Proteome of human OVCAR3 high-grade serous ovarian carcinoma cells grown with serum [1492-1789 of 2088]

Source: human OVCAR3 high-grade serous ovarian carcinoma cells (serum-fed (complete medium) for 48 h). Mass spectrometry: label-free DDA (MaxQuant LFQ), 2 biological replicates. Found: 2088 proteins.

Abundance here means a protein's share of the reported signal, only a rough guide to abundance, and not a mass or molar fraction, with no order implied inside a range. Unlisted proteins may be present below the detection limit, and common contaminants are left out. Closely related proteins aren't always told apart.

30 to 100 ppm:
AAMP
AARS1
ABHD14B
ACAT2
ACBD3
ACIN1
ACLY
ADD1
AFDN
AKT2
ALDH9A1
ANLN
AP1M2
AP2M1
ARGLU1
ARL8B/ARL8A
ARMC1
ARPC5
ASDURF
ASMTL
ATG3
ATP2B4
ATP6V1E1
ATXN2
ATXN7L3B
BAG5
BCL7A/BCL7B
BYSL
CARS1
CASP7
CBS
CCS
CGN
CHCHD4
CHCHD6
CIB1
CKAP4
CLDN6
CNDP2
CNPY3
COA3
COIL
COL18A1
COPS5
CPNE1
CTSZ
CYB5R1
DARS2
DCTN1
DDB1
DDX19A/DDX19B
DDX46
DHCR24
DKC1
DNAJA3
DNAJC5
DOHH
DR1
DTX3L
EBP
EHBP1L1/EHBP1
EIF3L
EMC2
ERC1
ERGIC3
ETHE1
FAM98B
FBLIM1
FDXR
FNBP1L
FTH1
GATAD2B
GBA1
GCN1
GDA
GET3
GFPT1
GFUS
GGCT
GIGYF2
GLOD4
GOLGA3
GPS1
GRWD1
GSPT1/GSPT2
GTF2F1
GTF2I
GYG1
HDAC7
HEXA
HEXB
HP1BP3
IARS2
IK
ILVBL
IRF2BP2
IWS1
LACTB2
LAMC1
LAMP1
LAMTOR3
LIMA1
LSM1
LYPLA2
MCRIP1
MGMT
MOGS
MPHOSPH10
MRPL1
MRPL37
MRPL41
MRPL43
MRPS18B
MRPS31
MRPS34
MRPS9
MSH2
MSH6
MSI2
MSLN
MUC16
MYO1C
NCAPH
NCLN
NDUFB8
NENF
NFKB2
NFS1
NIPBL
NMD3
NNT
NOP2
NPLOC4
NPTN
NT5DC1
NUP153
NUP93
OCLN
OGFR
OPHN1
OXSR1
PAF1
PAFAH1B3
PAIP1
PAIP2
PALLD
PARN
PAWR
PCYOX1
PDCD4
PDXDC1
PGLS
PHF6
PLP2
PLRG1
PLXNB2
PML
PMPCA
PMPCB
POGZ
POLR1C
POR
POU2F1
PPIH
PPP4C
PPP6C
PPP6R3
PRKDC
PSMB5
PSMD7
PSMD8
PSMG1
PTPRJ
PWP1
PXN
PYCR3
PYGL
RAB13
RAB21
RANBP2
RANBP3
RAVER1
RBM10
RBM38/RBM24
RCOR1
RECQL
ROMO1
RPS26/RPS26P11
RRP15
RRP9
S100A2
SAE1
SAFB2
SAMM50
SAP18
SCO1
SCRN1
SCYL1
SEC24C
SEH1L
SEPHS1
SERF2
SH3GL1
SMS
SNRNP40
SNX3
SPECC1
SPOCK2
SRA1
SRM
SRP68
SRPRB
SSR1
STUB1
SUMF2
SZRD1
TECR
THOC7
TIMM44
TMEM87A
TNFAIP2
TOP1
TRHDE
TRIP6
TRIR
TRMT6
TSG101
TXLNA
U2SURP
UBE2M
UBE2Z
UCHL5
UNC45A
UPF1
UQCRQ
UROD
USP5
VARS1
VPS29
VPS4B
WARS1
WDR18
XPNPEP1
XRN2
YTHDF2
ZFR
ZMPSTE24
ZNF638

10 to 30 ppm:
ACYP1
AGA
AKR1B1
ARK2N
BLMH
BRD4
CDC42BPB
CMAS
CSRP2
DDX47
DHX36
EPHA2
EPS8L1
FIS1
GAPVD1
GBP2
GLB1
GLG1
HTATSF1
INPPL1
LARS1
LSS
MORF4L2
MOV10
MRPS25
NDUFS5
NUBP2
P4HA1
PCYT1A
PLAA
PLS1
PRRC1
PSMB8
PYM1
RAP2B
RAP2C
RPL36AL/RPL36A
RTF2
SARG
SEC31A
SMARCE1
SNRPB2
SORD
SPC24
SPTBN2
STAT1
TIMM23/TIMM23B
UBE2K
UBL7
WDR74